== DHAP ==

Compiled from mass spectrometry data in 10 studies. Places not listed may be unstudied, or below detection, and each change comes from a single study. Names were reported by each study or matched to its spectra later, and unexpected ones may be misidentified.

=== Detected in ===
- K562 cells (Homo sapiens) | 4 studies
- kidney (Mus musculus) | 2 studies
- liver (Mus musculus) | 2 studies
- CAR-T cells (Homo sapiens) | 1 study
- SEM cells (Homo sapiens) | 1 study
- cerebrospinal fluid (Mus musculus) | 1 study
- choroid plexus (Mus musculus) | 1 study

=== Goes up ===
- human SEM leukemia cells expressing RFP | SLC31A1 knockout vs control intergenic sgRNA, both expressing RFP | 4.9x (n=3)
- human SEM leukemia cells expressing RFP | 50 uM BCS for 14 days vs vehicle, in RFP-expressing cells | 2.3x (n=3)
- human SEM leukemia cells overexpressing AOX | 50 uM BCS for 14 days vs vehicle, in AOX-overexpressing cells | 2.3x (n=3)
- human SEM leukemia cells | BCS vs vehicle | 3.5x (n=3)
- human SEM leukemia cells expressing Cas9 and an SLC31A1-targeting sgRNA vs human SEM leukemia cells expressing Cas9 and a control intergenic sgRNA | SLC31A1 knockout vs control sgRNA, both vehicle | 2.3x (n=3)
- human SEM leukemia cells | 100 µM TTM (6 h) vs DMSO (2 h) | 1.8x (n=3)
- human SEM B-cell acute lymphoblastic leukemia cells | BCS copper chelation (6-8 days) vs vehicle | 13x (n=3)
- human SEM B-cell acute lymphoblastic leukemia cells | 6-mercaptopurine (24 h) vs none, both with BCS | 1.7x (n=3)

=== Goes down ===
- human SEM leukemia cells expressing Cas9 and a control intergenic sgRNA | pyruvate and uridine vs vehicle, in control sgRNA cells | 1.7x (n=3)
- human SEM leukemia cells expressing Cas9 and an SLC31A1-targeting sgRNA | pyruvate and uridine vs vehicle, in SLC31A1 knockout cells | 1.7x (n=3)

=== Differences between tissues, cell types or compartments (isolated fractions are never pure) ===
- Mus musculus | kidney vs liver | 3.2x lower (n=3)